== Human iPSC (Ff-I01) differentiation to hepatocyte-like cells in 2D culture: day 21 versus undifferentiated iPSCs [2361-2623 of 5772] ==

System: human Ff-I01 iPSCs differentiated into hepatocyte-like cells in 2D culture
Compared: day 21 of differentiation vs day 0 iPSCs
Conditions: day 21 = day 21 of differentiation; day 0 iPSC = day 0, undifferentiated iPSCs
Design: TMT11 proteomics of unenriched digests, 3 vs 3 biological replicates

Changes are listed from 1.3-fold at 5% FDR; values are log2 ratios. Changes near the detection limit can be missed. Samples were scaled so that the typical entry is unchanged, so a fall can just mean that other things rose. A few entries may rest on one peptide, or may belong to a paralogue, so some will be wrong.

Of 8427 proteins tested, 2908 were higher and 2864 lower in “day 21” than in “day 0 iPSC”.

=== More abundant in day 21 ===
gene,accession,description,log2_ratio,consistent_replicates,q
TXNDC5,Q86UY0,Thioredoxin domain-containing protein 5,+2.1,3/3,7e-05
PEX13,Q92968,Peroxisomal membrane protein PEX13,+2.1,3/3,0.0004
C1RL,F5GWF3,Complement C1r subcomponent-like protein,+2.1,3/3,0.0003
DNAJB11,Q9UBS4,DnaJ homolog subfamily B member 11,+2.1,3/3,0.0001
USP43,Q70EL4,Ubiquitin carboxyl-terminal hydrolase 43,+2.1,3/3,0.002
MIPOL1,G5EA54,Mirror-image polydactyly gene 1 protein,+2.1,3/3,0.02
GRN,P28799,Progranulin,+2.1,3/3,0.0003
RARS2,Q5T160,"Probable arginine--tRNA ligase, mitochondrial",+2.1,3/3,0.0002
UGGT2,Q9NYU1,UDP-glucose:glycoprotein glucosyltransferase 2,+2.0,3/3,0.0002
BRF1,Q92994,Transcription factor IIIB 90 kDa subunit,+2.0,3/3,0.02
AFG1L,Q8WV93,AFG1-like ATPase,+2.0,3/3,0.0002
SERF2,P84101,Small EDRK-rich factor 2,+2.0,3/3,0.0007
TSPAN2,B1AKP2,Tetraspanin,+2.0,2/2,0.009
TACC2,E7EMZ9,Transforming acidic coiled-coil-containing protein 2,+2.0,3/3,0.0001
HDLBP,Q00341,Vigilin,+2.0,3/3,5e-05
LACTB2,Q53H82,Endoribonuclease LACTB2,+2.0,3/3,8e-05
STXBP2,Q15833,Syntaxin-binding protein 2,+2.0,3/3,0.002
MFSD1,Q9H3U5,Lysosomal dipeptide transporter MFSD1,+2.0,2/2,0.005
EFR3A,H9KV44,Protein EFR3 homolog A,+2.0,3/3,0.0003
CLN8,Q9UBY8,Protein CLN8,+2.0,3/3,0.002
ANGPT1,Q15389,Angiopoietin-1,+2.0,3/3,0.002
SOS2,Q07890,Son of sevenless homolog 2,+2.0,2/2,0.04
ESYT2,A0FGR8,Extended synaptotagmin-2,+2.0,3/3,9e-05
GNA11,P29992,Guanine nucleotide-binding protein subunit alpha-11,+2.0,3/3,9e-05
PLA2G12A,Q9BZM1,Group XIIA secretory phospholipase A2,+2.0,3/3,0.0003
MMUT,P22033,"Methylmalonyl-CoA mutase, mitochondrial",+2.0,3/3,0.0001
UBL3,O95164,Ubiquitin-like protein 3,+2.0,3/3,0.002
SLC25A24,Q6NUK1,Mitochondrial adenyl nucleotide antiporter SLC25A24,+2.0,3/3,8e-05
TTC13,Q8NBP0,Tetratricopeptide repeat protein 13,+2.0,3/3,0.0002
BORCS8,Q96FH0,BLOC-1-related complex subunit 8,+2.0,3/3,0.0002
ZBTB7B,O15156,Zinc finger and BTB domain-containing protein 7B,+2.0,3/3,0.001
GOPC,F5H1Y4,Golgi-associated PDZ and coiled-coil motif-containing protein,+2.0,3/3,9e-05
PGAP6,Q9HCN3,Post-GPI attachment to proteins factor 6,+2.0,3/3,0.0005
CARD19,Q96LW7,Caspase recruitment domain-containing protein 19,+2.0,3/3,0.0002
TOLLIP,Q9H0E2,Toll-interacting protein,+2.0,3/3,7e-05
GOSR1,E9PCW1,Golgi SNAP receptor complex member 1,+2.0,3/3,8e-05
TBC1D12,O60347,TBC1 domain family member 12,+2.0,2/2,0.01
ZSCAN22,P10073,Zinc finger and SCAN domain-containing protein 22,+2.0,3/3,0.002
FBLN1,P23142,Fibulin-1,+2.0,3/3,0.0002
PDF,Q9HBH1,"Peptide deformylase, mitochondrial",+2.0,3/3,0.0001
RETREG3,Q86VR2,Reticulophagy regulator 3,+2.0,3/3,0.0004
UTRN,P46939,Utrophin,+2.0,3/3,0.0002
PARP14,Q460N5,Protein mono-ADP-ribosyltransferase PARP14,+2.0,3/3,0.0002
PRKCD,Q05655,Protein kinase C delta type,+2.0,3/3,0.0001
ATRN,O75882,Attractin,+2.0,3/3,0.0002
CBX8,Q9HC52,Chromobox protein homolog 8,+2.0,3/3,0.0008
NOMO2,Q5JPE7,BOS complex subunit NOMO2,+2.0,3/3,8e-05
FLNC,Q14315,Filamin-C,+2.0,3/3,8e-05
CMC2,Q9NRP2,COX assembly mitochondrial protein 2 homolog,+2.0,3/3,0.0004
ERLEC1,Q96DZ1,Endoplasmic reticulum lectin 1,+2.0,3/3,0.0001
TRIM25,Q14258,E3 ubiquitin/ISG15 ligase TRIM25,+2.0,3/3,9e-05
SLC25A33,Q9BSK2,Solute carrier family 25 member 33,+2.0,3/3,0.001
CLPTM1L,Q96KA5,Lipid scramblase CLPTM1L,+2.0,3/3,0.0004
BRI3BP,Q8WY22,BRI3-binding protein,+2.0,3/3,0.0006
IDH3G,P51553,"Isocitrate dehydrogenase [NAD] subunit gamma, mitochondrial",+2.0,3/3,0.0001
ABCC4,O15439,ATP-binding cassette sub-family C member 4,+2.0,3/3,0.0002
RAB7A,P51149,Ras-related protein Rab-7a,+2.0,3/3,0.0001
MMGT1,Q8N4V1,ER membrane protein complex subunit 5,+2.0,3/3,0.0004
BCAM,P50895,Basal cell adhesion molecule,+2.0,3/3,0.0006
FKBP14,Q9NWM8,Peptidyl-prolyl cis-trans isomerase FKBP14,+2.0,3/3,0.0003
TMEM205,K7EM09,Transmembrane protein 205,+2.0,3/3,0.0003
RPS6KA3,F5GYC4,Ribosomal protein S6 kinase alpha-3,+2.0,3/3,0.0004
ABHD11,Q8NFV4,sn-1-specific diacylglycerol lipase ABHD11,+2.0,3/3,0.0001
RAB2A,P61019,Ras-related protein Rab-2A,+2.0,3/3,0.0001
KGD4,P82909,Alpha-ketoglutarate dehydrogenase component 4,+2.0,3/3,0.0003
SARAF,E5RHW0,Store-operated calcium entry-associated regulatory factor,+2.0,3/3,0.0004
TRMU,O75648,Mitochondrial tRNA-specific 2-thiouridylase 1,+2.0,3/3,0.0004
FN3K,Q9H479,Fructosamine-3-kinase,+2.0,3/3,0.0003
CYP4X1,Q8N118,Cytochrome P450 4X1,+2.0,3/3,0.0007
ATP2B4,P23634,Plasma membrane calcium-transporting ATPase 4,+2.0,3/3,9e-05
ABCA7,Q8IZY2,Phospholipid-transporting ATPase ABCA7,+2.0,3/3,0.002
C16orf58,H3BSM7,RUS1 family protein C16orf58,+2.0,3/3,0.001
TJP3,O95049,Tight junction protein ZO-3,+2.0,3/3,0.0001
MOGS,Q13724,Mannosyl-oligosaccharide glucosidase,+2.0,3/3,0.0004
HS2ST1,Q7LGA3,Heparan sulfate 2-O-sulfotransferase 1,+2.0,3/3,0.0001
SLC41A3,Q96GZ6,Solute carrier family 41 member 3,+2.0,3/3,0.001
HYOU1,Q9Y4L1,Hypoxia up-regulated protein 1,+2.0,3/3,6e-05
MAGT1,Q9H0U3,Dolichyl-diphosphooligosaccharide--protein glycosyltransferase subunit MAGT1,+2.0,3/3,0.0002
VIM,P08670,Vimentin,+2.0,3/3,0.0007
LIMA1,Q9UHB6,LIM domain and actin-binding protein 1,+2.0,3/3,0.0001
HINT2,Q9BX68,Adenosine 5'-monophosphoramidase HINT2,+2.0,3/3,0.0002
SPHK2,E9PCV4,Sphingosine kinase 2,+2.0,3/3,0.0009
FAM241B,Q96D05,Protein FAM241B,+2.0,3/3,0.0005
PGRMC1,O00264,Membrane-associated progesterone receptor component 1,+2.0,3/3,8e-05
CTNNA1,P35221,Catenin alpha-1,+2.0,3/3,0.0001
PSEN1,P49768,Presenilin-1,+2.0,3/3,0.0004
PRKAB2,O43741,5'-AMP-activated protein kinase subunit beta-2,+2.0,3/3,0.001
CHSY3,Q70JA7,Chondroitin sulfate synthase 3,+2.0,3/3,0.004
PALM,O75781,Paralemmin-1,+2.0,3/3,0.003
CLU,P10909,Clusterin,+2.0,3/3,0.0003
PBXIP1,Q96AQ6,Pre-B-cell leukemia transcription factor-interacting protein 1,+2.0,3/3,0.0001
SYNE3,Q6ZMZ3,Nesprin-3,+2.0,3/3,0.002
ZFYVE27,Q5T4F4,Protrudin,+2.0,3/3,0.001
SERPINE2,P07093,Glia-derived nexin,+2.0,3/3,0.0002
FAR2,Q96K12,Fatty acyl-CoA reductase 2,+2.0,3/3,0.0005
PYGB,P11216,"Glycogen phosphorylase, brain form",+2.0,3/3,0.0001
UQCRQ,O14949,Cytochrome b-c1 complex subunit 8,+2.0,3/3,0.0001
RHBDD2,Q6NTF9,Rhomboid domain-containing protein 2,+1.9,3/3,0.002
PPP1R9B,Q96SB3,Neurabin-2,+1.9,3/3,0.0002
SLC25A28,Q96A46,Mitoferrin-2,+1.9,3/3,0.002
DOLK,Q9UPQ8,Dolichol kinase,+1.9,3/3,0.004
EDEM3,Q9BZQ6,ER degradation-enhancing alpha-mannosidase-like protein 3,+1.9,3/3,0.0001
SACM1L,Q9NTJ5,Phosphatidylinositol-3-phosphatase SAC1,+1.9,3/3,0.0001
DYNLT3,A6NGJ0,Dynein light chain Tctex-type 3,+1.9,3/3,0.0003
ABHD16A,B0UXB6,Abhydrolase domain-containing protein 16A,+1.9,3/3,0.0003
FRK,P42685,Tyrosine-protein kinase FRK,+1.9,2/2,0.05
CNIH4,A6NLH6,Protein cornichon homolog 4,+1.9,3/3,0.0002
TRPV4,Q9HBA0,Transient receptor potential cation channel subfamily V member 4,+1.9,3/3,0.0004
TMEM200B,Q69YZ2,Transmembrane protein 200B,+1.9,3/3,0.006
FAM83B,Q5T0W9,Protein FAM83B,+1.9,3/3,0.0004
CLK1,P49759,Dual specificity protein kinase CLK1,+1.9,3/3,0.0006
FOLR1,P15328,Folate receptor alpha,+1.9,3/3,0.0002
ADGRG6,Q86SQ4,Adhesion G-protein coupled receptor G6,+1.9,2/2,0.05
FZD4,Q9ULV1,Frizzled-4,+1.9,3/3,0.001
NHSL3,Q9P206,NHS-like protein 3,+1.9,3/3,0.0004
PTPRF,P10586,Receptor-type tyrosine-protein phosphatase F,+1.9,3/3,0.0003
ARF4,P18085,ADP-ribosylation factor 4,+1.9,3/3,0.0002
DNAJB9,Q9UBS3,DnaJ homolog subfamily B member 9,+1.9,3/3,0.002
PLEKHA7,E9PKC0,Pleckstrin homology domain-containing family A member 7,+1.9,3/3,0.0005
GNAS,P63092,Guanine nucleotide-binding protein G(s) subunit alpha isoforms short,+1.9,3/3,0.0002
RDH14,Q9HBH5,Retinol dehydrogenase 14,+1.9,3/3,0.0002
TMEM201,H0Y4R5,Transmembrane protein 201,+1.9,3/3,0.0006
HILPDA,Q9Y5L2,Hypoxia-inducible lipid droplet-associated protein,+1.9,2/2,0.02
PEX11B,O96011,Peroxisomal membrane protein 11B,+1.9,3/3,0.0008
MYO6,E7EW20,Unconventional myosin-VI,+1.9,3/3,9e-05
DHRS3,O75911,Short-chain dehydrogenase/reductase 3,+1.9,3/3,0.001
SCYL1,E9PS17,N-terminal kinase-like protein,+1.9,3/3,0.0002
MIGA2,Q7L4E1,Mitoguardin 2,+1.9,3/3,0.004
ABHD14B,B4DQI4,Alpha/beta hydrolase domain-containing protein 14B,+1.9,3/3,0.009
MARCHF5,Q9NX47,E3 ubiquitin-protein ligase MARCHF5,+1.9,3/3,0.0005
ARFGAP3,C9JZR4,ADP-ribosylation factor GTPase-activating protein 3,+1.9,3/3,0.0002
C2CD2,Q9Y426,C2 domain-containing protein 2,+1.9,3/3,0.001

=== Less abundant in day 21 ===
gene,accession,protein_name,log2_ratio,consistent_replicates,q
DERPC,P0CG12,Decreased expression in renal and prostate cancer protein,-1.5,3/3,0.001
TRMT1L,Q7Z2T5,tRNA (guanine(27)-N(2))-dimethyltransferase,-1.5,3/3,0.0004
SCML2,Q9UQR0,Sex comb on midleg-like protein 2,-1.5,3/3,0.0007
CCT3,P49368,T-complex protein 1 subunit gamma,-1.5,3/3,0.0002
RNF20,Q5VTR2,E3 ubiquitin-protein ligase BRE1A,-1.5,3/3,0.0002
PTPA,Q15257,Serine/threonine-protein phosphatase 2A activator,-1.5,3/3,0.002
SNX25,Q9H3E2,Sorting nexin-25,-1.5,3/3,0.007
PFDN1,O60925,Prefoldin subunit 1,-1.5,3/3,0.0004
WDR89,Q96FK6,WD repeat-containing protein 89,-1.5,3/3,0.0009
KATNA1,O75449,Katanin p60 ATPase-containing subunit A1,-1.5,3/3,0.0007
OTUD6B,Q8N6M0,Deubiquitinase OTUD6B,-1.5,3/3,0.0006
POLR3D,P05423,DNA-directed RNA polymerase III subunit RPC4,-1.5,3/3,0.0006
PPP4R3B,Q5MIZ7,Serine/threonine-protein phosphatase 4 regulatory subunit 3B,-1.5,3/3,0.0007
GIGYF1,O75420,GRB10-interacting GYF protein 1,-1.5,3/3,0.0008
PLEKHG4B,Q96PX9,Pleckstrin homology domain-containing family G member 4B,-1.5,3/3,0.04
TH1L,H0UI80,Negative elongation factor C/D,-1.5,3/3,0.001
FAM193A,P78312,Protein FAM193A,-1.5,3/3,0.002
CEBPZ,Q03701,CCAAT/enhancer-binding protein zeta,-1.5,3/3,0.0005
PWWP2A,Q96N64,PWWP domain-containing protein 2A,-1.5,3/3,0.001
PYGO2,Q9BRQ0,Pygopus homolog 2,-1.5,3/3,0.002
TCEAL8,Q8IYN2,Transcription elongation factor A protein-like 8,-1.5,2/2,0.02
GTF3C5,H7BY84,General transcription factor 3C polypeptide 5,-1.5,3/3,0.0004
CMIP,Q8IY22,C-Maf-inducing protein,-1.5,3/3,0.002
H1-4,P10412,Histone H1.4,-1.5,3/3,0.002
SH3GLB2,B7ZC38,Endophilin-B2,-1.5,3/3,0.0006
EWSR1,H7BY36,EWS RNA binding protein 1,-1.5,3/3,0.0003
STXBP1,P61764,Syntaxin-binding protein 1,-1.5,3/3,0.0008
KLHL42,F5H523,Kelch-like protein 42,-1.5,3/3,0.006
TXNDC9,O14530,Thioredoxin domain-containing protein 9,-1.5,3/3,0.0005
BUB3,O43684,Mitotic checkpoint protein BUB3,-1.5,3/3,0.0002
IARS1,P41252,"Isoleucine--tRNA ligase, cytoplasmic",-1.5,3/3,0.0003
MPND,M0R044,MPN domain-containing protein,-1.5,2/2,0.03
MVB12A,Q96EY5,Multivesicular body subunit 12A,-1.5,3/3,0.002
ZMYM3,A6NHB5,Zinc finger MYM-type protein 3,-1.5,3/3,0.0004
ESF1,Q9H501,ESF1 homolog,-1.5,3/3,0.0004
ZNF771,Q7L3S4,Zinc finger protein 771,-1.5,3/3,0.007
EP300,Q09472,Histone acetyltransferase p300,-1.5,3/3,0.0003
CPSF3,Q9UKF6,Cleavage and polyadenylation specificity factor subunit 3,-1.5,3/3,0.0002
KPNB1,Q14974,Importin subunit beta-1,-1.5,3/3,0.0002
SUZ12,J3QQW9,Polycomb protein SUZ12,-1.5,3/3,0.0004
EED,O75530,Polycomb protein EED,-1.5,3/3,0.002
XRCC3,O43542,DNA repair protein XRCC3,-1.5,2/2,0.02
CSNK2A1,E7EU96,Casein kinase II subunit alpha,-1.5,3/3,0.0005
SLC22A17,H9KVA1,Solute carrier family 22 member 17,-1.5,3/3,0.008
PRXL2B,Q8TBF2,Prostamide/prostaglandin F synthase,-1.5,3/3,0.001
GSTM1,P09488,Glutathione S-transferase Mu 1,-1.5,3/3,0.0005
AAR2,A2A2Q9,Protein AAR2 homolog,-1.5,3/3,0.001
CCDC43,Q86WV7,Coiled-coil domain-containing protein 43,-1.5,3/3,0.001
PAWR,Q96IZ0,PRKC apoptosis WT1 regulator protein,-1.5,3/3,0.0002
METAP1,P53582,Methionine aminopeptidase 1,-1.5,3/3,0.0002
WRAP53,Q9BUR4,Telomerase Cajal body protein 1,-1.5,3/3,0.0007
GNE,Q9Y223,Bifunctional UDP-N-acetylglucosamine 2-epimerase/N-acetylmannosamine kinase,-1.5,3/3,0.003
SMN1,E7EQZ4,Survival motor neuron protein,-1.5,3/3,0.0004
PPM1J,Q5JR12,Protein phosphatase 1J,-1.5,3/3,0.006
DDX19B,Q9UMR2,ATP-dependent RNA helicase DDX19B,-1.5,3/3,0.01
CELF1,G5EA30,CUGBP Elav-like family member 1,-1.5,3/3,0.0005
GSTCD,Q8NEC7,Glutathione S-transferase C-terminal domain-containing protein,-1.5,3/3,0.002
PCBP2,Q15366,Poly(rC)-binding protein 2,-1.5,3/3,0.0002
TRIM36,Q9NQ86,E3 ubiquitin-protein ligase TRIM36,-1.5,3/3,0.003
ITPA,Q9BY32,Inosine triphosphate pyrophosphatase,-1.5,3/3,0.002
BTBD2,Q9BX70,BTB/POZ domain-containing protein 2,-1.5,3/3,0.002
USP22,Q9UPT9,Ubiquitin carboxyl-terminal hydrolase 22,-1.5,3/3,0.009
RRP15,Q9Y3B9,RRP15-like protein,-1.5,3/3,0.0008
EIF3K,K7ERF1,Eukaryotic translation initiation factor 3 subunit K,-1.5,3/3,0.0003
NME7,Q9Y5B8,Nucleoside diphosphate kinase homolog 7,-1.5,3/3,0.0006
PPCDC,Q96CD2,Phosphopantothenoylcysteine decarboxylase,-1.5,3/3,0.004
SGO2,Q562F6,Shugoshin 2,-1.5,3/3,0.01
UBE2L6,O14933,Ubiquitin/ISG15-conjugating enzyme E2 L6,-1.5,3/3,0.007
POGZ,Q7Z3K3,Pogo transposable element with ZNF domain,-1.5,3/3,0.0003
SMS,P52788,Spermine synthase,-1.5,3/3,0.0005
YWHAE,P62258,14-3-3 protein epsilon,-1.5,3/3,0.0007
HNRNPAB,Q99729,Heterogeneous nuclear ribonucleoprotein A/B,-1.5,3/3,0.0003
RPS6KA1,E9PGT3,Ribosomal protein S6 kinase,-1.5,3/3,0.002
SLX9,Q9NSI2,Ribosome biogenesis protein SLX9 homolog,-1.5,3/3,0.001
GPS1,C9JFE4,COP9 signalosome complex subunit 1,-1.5,3/3,0.0006
MPHOSPH10,O00566,U3 small nucleolar ribonucleoprotein protein MPP10,-1.5,3/3,0.0003
PWP2,Q15269,Periodic tryptophan protein 2 homolog,-1.5,3/3,0.0003
SLIRP,Q9GZT3,"SRA stem-loop-interacting RNA-binding protein, mitochondrial",-1.4,3/3,0.0002
WDR43,Q15061,WD repeat-containing protein 43,-1.4,3/3,0.0004
IRAK4,Q9NWZ3,Interleukin-1 receptor-associated kinase 4,-1.4,2/2,0.02
SCAF8,Q9UPN6,SR-related and CTD-associated factor 8,-1.4,3/3,0.0003
MTA3,E7EV10,Metastasis-associated protein MTA3,-1.4,3/3,0.0004
SRRM2,Q9UQ35,Serine/arginine repetitive matrix protein 2,-1.4,3/3,0.0003
VBP1,P61758,Prefoldin subunit 3,-1.4,3/3,0.0006
TRIR,Q9BQ61,Telomerase RNA component interacting RNase,-1.4,3/3,0.0004
ARL6IP4,Q66PJ3,ADP-ribosylation factor-like protein 6-interacting protein 4,-1.4,3/3,0.001
UBFD1,H3BRL3,Ubiquitin domain-containing protein UBFD1,-1.4,3/3,0.0009
HCFC1,A6NEM2,Host cell factor 1,-1.4,3/3,0.0002
TRUB1,Q8WWH5,Pseudouridylate synthase TRUB1,-1.4,3/3,0.03
SRSF2,Q01130,Serine/arginine-rich splicing factor 2,-1.4,3/3,0.0002
TRIM65,Q6PJ69,E3 ubiquitin-protein ligase TRIM65,-1.4,3/3,0.01
NEIL2,Q969S2,Endonuclease 8-like 2,-1.4,3/3,0.01
KDM3A,Q9Y4C1,Lysine-specific demethylase 3A,-1.4,3/3,0.001
CUTC,Q9NTM9,Copper homeostasis protein cutC homolog,-1.4,3/3,0.002
CCT6A,P40227,T-complex protein 1 subunit zeta,-1.4,3/3,0.0005
POLR3F,Q9H1D9,DNA-directed RNA polymerase III subunit RPC6,-1.4,3/3,0.004
TRNAU1AP,Q9NX07,tRNA selenocysteine 1-associated protein 1,-1.4,3/3,0.004
DDX19A,Q9NUU7,ATP-dependent RNA helicase DDX19A,-1.4,3/3,0.0007
RACGAP1,Q9H0H5,Rac GTPase-activating protein 1,-1.4,3/3,0.003
HN1L,A6NGP5,Hematological and neurological expressed 1-like protein,-1.4,3/3,0.001
HDAC4,F5H5W4,Histone deacetylase 4,-1.4,3/3,0.02
KLHL7,Q8IXQ5,Kelch-like protein 7,-1.4,3/3,0.0004
PSMB2,P49721,Proteasome subunit beta type-2,-1.4,3/3,0.002
RNGTT,O60942,mRNA-capping enzyme,-1.4,3/3,0.0006
POGK,Q9P215,Pogo transposable element with KRAB domain,-1.4,3/3,0.006
GTF3C2,Q8WUA4,General transcription factor 3C polypeptide 2,-1.4,3/3,0.0003
MAPK8IP3,E9PFH7,C-Jun-amino-terminal kinase-interacting protein 3,-1.4,3/3,0.002
RPAP3,Q9H6T3,RNA polymerase II-associated protein 3,-1.4,3/3,0.0003
NOL7,Q9UMY1,U3 small nucleolar RNA-associated protein NOL7,-1.4,3/3,0.0008
FASTKD2,Q9NYY8,"FAST kinase domain-containing protein 2, mitochondrial",-1.4,3/3,0.001
NME1-NME2,Q32Q12,Nucleoside diphosphate kinase,-1.4,3/3,0.0009
WDR70,Q9NW82,WD repeat-containing protein 70,-1.4,3/3,0.001
DRAP1,C9JCC6,Dr1-associated corepressor,-1.4,3/3,0.0008
CIAPIN1,Q6FI81,Anamorsin,-1.4,3/3,0.0006
RSF1,Q96T23,Remodeling and spacing factor 1,-1.4,3/3,0.0005
LSM7,Q9UK45,U6 snRNA-associated Sm-like protein LSm7,-1.4,3/3,0.001
RCHY1,Q96PM5,RING finger and CHY zinc finger domain-containing protein 1,-1.4,3/3,0.002
SFSWAP,Q12872,"Splicing factor, suppressor of white-apricot homolog",-1.4,3/3,0.0005
THUMPD1,Q9NXG2,THUMP domain-containing protein 1,-1.4,3/3,0.0003
SETDB1,Q15047,Histone-lysine N-methyltransferase SETDB1,-1.4,3/3,0.001
RNASEH1,O60930,Ribonuclease H1,-1.4,3/3,0.02
KNL1,Q8NG31,Outer kinetochore KNL1 complex subunit KNL1,-1.4,3/3,0.005
GSPT1,P15170,Eukaryotic peptide chain release factor GTP-binding subunit ERF3A,-1.4,3/3,0.0004
DDX42,Q86XP3,ATP-dependent RNA helicase DDX42,-1.4,3/3,0.0002
KIAA1143,Q96AT1,Uncharacterized protein KIAA1143,-1.4,3/3,0.002
LIN37,Q96GY3,Protein lin-37 homolog,-1.4,3/3,0.004
INPP4A,F5H860,"Type I inositol 3,4-bisphosphate 4-phosphatase",-1.4,3/3,0.0007
SMNDC1,O75940,Survival of motor neuron-related-splicing factor 30,-1.4,3/3,0.0005
PLCB4,Q15147,"1-phosphatidylinositol 4,5-bisphosphate phosphodiesterase beta-4",-1.4,3/3,0.01
OSBPL10,Q9BXB5,Oxysterol-binding protein-related protein 10,-1.4,2/2,0.01
SGF29,Q96ES7,SAGA-associated factor 29,-1.4,3/3,0.0009